LOC110258323 Protein S100, Sus scrofa

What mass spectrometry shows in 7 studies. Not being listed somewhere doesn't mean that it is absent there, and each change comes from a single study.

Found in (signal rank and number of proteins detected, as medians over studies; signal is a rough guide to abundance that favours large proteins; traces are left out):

cerebral cortex; rank 38 of 4600 (1 study)
caudate nucleus; rank 310 of 5100 (1 study)
lung; rank 510 of 4600 (1 study)
endometrium; rank 970 of 5100 (1 study)
cerebrospinal fluid; rank 380 of 740 (1 study)
artery; rank 1300 of 2100 (1 study)
fermented sausage (Sus scrofa with Lactococcus lactis); rank 1300 of 1900 (1 study)
lung; rank 2500 of 6100 (1 study)

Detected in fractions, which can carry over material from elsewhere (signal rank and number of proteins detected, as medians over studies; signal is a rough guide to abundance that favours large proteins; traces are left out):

artery, decellularized extracellular matrix; rank 300 of 2400 (1 study)

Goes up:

360 days vs 60 days of age — backfat of Ningxiang barrow pigs — 2.1× (n=3)